== Sus scrofa Nucleoporin 54 (NUP54) ==

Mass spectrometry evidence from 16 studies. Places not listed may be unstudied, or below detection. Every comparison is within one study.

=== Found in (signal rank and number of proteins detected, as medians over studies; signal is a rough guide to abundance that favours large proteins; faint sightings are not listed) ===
  granulosa cells [rank 760 of 3700 (2 studies, 710 to 810)]
  endometrium [rank 1200 of 5100 (1 study)]
  sperm [rank 730 of 1700 (1 study)]
  pancreatic ductal organoids [rank 1700 of 8300 (1 study)]
  sperm [rank 890 of 1800 (1 study)]
  peripheral blood mononuclear cells [rank 1500 of 2800 (1 study)]
  anterior pituitary cells [rank 2400 of 6400 (1 study)]
  jejunum [rank 1800 of 3500 (1 study)]
  left ventricle [rank 2300 of 5000 (1 study)]
  distal colon [rank 2000 of 3200 (1 study)]
  left atrium [rank 2500 of 5200 (1 study)]
  right ventricle [rank 2600 of 5000 (1 study)]
  pancreas [rank 3000 of 6500 (2 studies, 1800 to 4200)]
  right atrium [rank 2700 of 5200 (1 study)]
  proximal colon [rank 2300 of 3500 (1 study)]
  lung [rank 3000 of 4600 (1 study)]
  longissimus dorsi muscle [rank 3200 of 5100 (1 study)]
  pituitary gland [rank 3900 of 6400 (1 study)]
  liver [rank 3700 of 5600 (1 study)]